gop-3 – SAM50-like protein gop-3, Caenorhabditis elegans

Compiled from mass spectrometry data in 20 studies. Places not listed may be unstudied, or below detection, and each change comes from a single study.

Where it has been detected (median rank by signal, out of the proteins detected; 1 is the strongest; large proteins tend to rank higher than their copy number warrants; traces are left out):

- whole animal	#1400 of 5500 (2 studies, 1200 to 1600)
- young adult	#1400 of 5200 (2 studies, 1200 to 1500)
- gravid adult	#1200 of 3400 (1 study)
- L4 larva	#1800 of 6000 (1 study)
- whole organism	#1600 of 4100 (6 studies, 1200 to 2400)
- intestine	#1200 of 2100 (1 study)
- whole body	#2000 of 5200 (6 studies, 1200 to 2500)
- gonad	#1500 of 2500 (1 study)
- larva	#1900 of 3300 (1 study)
- dauer larva	#1900 of 3100 (1 study)

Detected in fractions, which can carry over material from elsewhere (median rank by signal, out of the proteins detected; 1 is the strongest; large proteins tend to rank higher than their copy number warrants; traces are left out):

- whole animal, polysomes	#630 of 2900 (1 study)

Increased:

- whole adult C. elegans worms; daf-2(e1370) vs wild type, both at day 15 of adulthood: 2.1-fold (n=4)

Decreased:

- whole adult C. elegans worms; day 5 vs day 1 of adulthood, wild type: 1.8-fold (n=4)

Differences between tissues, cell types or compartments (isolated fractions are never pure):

- Caenorhabditis elegans; gonad vs intestine, tissue pooled from five worms: 1.9-fold lower (n=4)